# Mfap3 – Microfibril-associated glycoprotein 3 in Mus musculus [Q922T2]

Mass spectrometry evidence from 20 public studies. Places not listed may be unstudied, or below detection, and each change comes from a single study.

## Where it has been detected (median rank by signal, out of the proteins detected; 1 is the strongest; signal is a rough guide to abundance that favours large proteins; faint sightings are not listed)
• visceral adipose tissue  rank 3300 of 8700 (1 study)
• subcutaneous adipose tissue  rank 3300 of 8700 (1 study)
• Hepa 1-6 cells  rank 2600 of 4500 (1 study)
• MH22a cells  rank 3200 of 6300 (1 study)
• E0771 cells  rank 3700 of 6000 (1 study)
• brown adipose tissue  rank 4400 of 7900 (1 study)
• NIH-3T3 cells  rank 4100 of 6800 (1 study)
• ML-1 cells  rank 4400 of 7000 (1 study)
• mast cells  rank 4500 of 6600 (1 study)

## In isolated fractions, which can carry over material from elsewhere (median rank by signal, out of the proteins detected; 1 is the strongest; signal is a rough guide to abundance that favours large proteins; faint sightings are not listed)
• B16-F1R2 cells, extracellular vesicles  rank 160 of 1500 (1 study)
• B16-F1 cells, extracellular vesicles  rank 200 of 1500 (1 study)
• striatum, synaptosomes  rank 480 of 7800 (1 study)
• B16-F10 cells, extracellular vesicles  rank 270 of 1400 (2 studies, 230 to 310)
• M1 myeloid leukemia cells, cell surface  rank 210 of 800 (1 study)

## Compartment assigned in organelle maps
• plasma membrane  E14TG2a cells

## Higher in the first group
• TLR9 ligand added vs none, in wild-type B cells stimulated with anti-IgM and anti-CD40 [splenic CD23+ B cells from mice, purified and stimulated in vitro]: 1.4× (n=4)
• Compound 27 Elovl1 inhibitor (5 days) vs vehicle [cytoplasmic fraction of bone marrow cells from INR leukemic mice co-cultured with bone marrow endothelial cells]: 2.8× (n=3)
• 6-AN/Cys@ZIF-8 (24 h) vs untreated [mouse Hepa1-6 hepatoma cells]: 1.5× (n=4)
• IL-4 vs untreated [cultured primary mouse mast cells]: 3× (n=4)
• IgE and IL-4 vs untreated [cultured primary mouse mast cells]: 2.8× (n=4)
• IL-4 and IL-33 vs untreated [cultured primary mouse mast cells]: 2.9× (n=4)
• IgE, IL-4 and IL-33 vs untreated [cultured primary mouse mast cells]: 2.4× (n=4)

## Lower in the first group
• Ybx1 shRNA knockdown vs non-targeting shRNA [mouse Ba/F3 pro-B cells expressing JAK2 V617F]: 1.5× (n=4)

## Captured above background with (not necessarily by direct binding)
• FZD4-BioID pull-down vs GFP-BioID pull-down [streptavidin pull-downs of V5-FZD4-BioID from mouse bEnd.3 brain endothelial cells vs streptavidin pull-downs of GFP-BioID from mouse bEnd.3 brain endothelial cells]: 3.5× (n=2)

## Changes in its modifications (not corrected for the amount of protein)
• S274 phosphorylation (Q922T2): dexamethasone vs untreated, both insulin-stimulated [mouse 3T3-L1 adipocytes differentiated in culture]: 3× higher (n=4)
• S274 phosphorylation (Q922T2): dexamethasone vs untreated, both unstimulated [mouse 3T3-L1 adipocytes differentiated in culture]: 3.1× higher (n=4)
• S274 phosphorylation (Q922T2): JAK2 V617F vs wild-type JAK2, both untreated [mouse Ba/F3 pro-B cells expressing JAK2]: 1.9× lower (n=4)
• S319 phosphorylation (Q922T2): JAK2 V617F vs wild-type JAK2, both untreated [mouse Ba/F3 pro-B cells expressing JAK2]: 1.8× higher (n=4)
• S319 phosphorylation (Q922T2): EPO vs untreated, wild-type JAK2 [mouse Ba/F3 pro-B cells expressing JAK2]: 3× higher (n=4)
• S324 phosphorylation (Q922T2): quizartinib (24 h) vs untreated [mouse Ba/F3 cells expressing FLT3-ITD with the insertion in the juxtamembrane domain]: 2.1× lower (n=4)
• S327 phosphorylation (Q922T2): quizartinib (24 h) vs untreated [mouse Ba/F3 cells expressing FLT3-ITD with the insertion in the juxtamembrane domain]: 3× lower (n=4)
• Y224 phosphotyrosine (Q922T2): Fgfr2 lacking exon 18 vs full-length Fgfr2 [mouse NMuMG mammary epithelial cells stably expressing the indicated construct]: 2× lower (n=3)
• Y277 phosphotyrosine (Q922T2): Fgfr2 lacking exon 18 vs full-length Fgfr2 [mouse NMuMG mammary epithelial cells stably expressing the indicated construct]: 2.9× lower (n=3)